# Zebrafish embryo metabolites (negative-ion mode) after 40 µM Fasnall

Zebrafish embryos at 48 h post-fertilization were exposed for 6 h to 40 µM Fasnall or to vehicle (DMSO), then pooled and extracted in 80% methanol. Fasnall was introduced as a fatty acid synthase inhibitor, but this study proposes that it inhibits mitochondrial respiratory Complex I. Unlike rotenone, it caused no visible yolk changes.

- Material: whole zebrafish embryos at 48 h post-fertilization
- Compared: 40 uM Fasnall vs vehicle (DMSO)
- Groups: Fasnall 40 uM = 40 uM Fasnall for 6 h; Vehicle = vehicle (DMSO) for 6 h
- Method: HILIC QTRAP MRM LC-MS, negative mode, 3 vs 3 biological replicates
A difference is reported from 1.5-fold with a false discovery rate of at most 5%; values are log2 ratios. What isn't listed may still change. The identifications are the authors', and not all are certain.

Of 115 compounds compared, 5 were higher and 1 lower in “Fasnall 40 uM” than in “Vehicle”.

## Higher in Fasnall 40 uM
name,log2 ratio,replicates agreeing,q
Lactic acid,+1.5,3/3,0.002
3-Hydroxyisobutyric acid,+0.8,3/3,0.007
Malic acid,+0.8,3/3,0.005
Fumaric acid,+0.8,3/3,0.007
Glycerol 3-phosphate,+0.7,3/3,0.02

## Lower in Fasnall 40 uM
molecule,log2 ratio,replicates agreeing,q
O-Phosphoserine,-1.1,3/3,0.04

Lactate and glycerol 3-phosphate rise, as they do with the Complex I inhibitor rotenone, though less strongly. Malate and fumarate are also higher and O-phosphoserine is lower.